**Hemoglobin subunit beta-A/B (HBB), Felis catus [P07412]**

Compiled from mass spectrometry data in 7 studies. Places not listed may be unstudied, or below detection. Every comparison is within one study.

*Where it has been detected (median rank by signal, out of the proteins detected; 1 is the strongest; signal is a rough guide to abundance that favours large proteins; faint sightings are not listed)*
- blood	#2 of 55 (1 study)
- adipose tissue	#7 of 350 (1 study)
- connective tissue	#21 of 1800 (1 study)
- brain	#40 of 1300 (1 study)
- blood serum	#47 of 1600 (1 study)
- skeletal muscle	#90 of 2100 (1 study)
- oocytes	#240 of 3200 (1 study)
- renal medulla	#660 of 2400 (1 study)
- renal cortex	#1100 of 2600 (1 study)

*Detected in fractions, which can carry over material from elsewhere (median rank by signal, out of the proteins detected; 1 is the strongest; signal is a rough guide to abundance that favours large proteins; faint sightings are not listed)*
- kidney, amyloid fibril extract	#42 of 390 (1 study)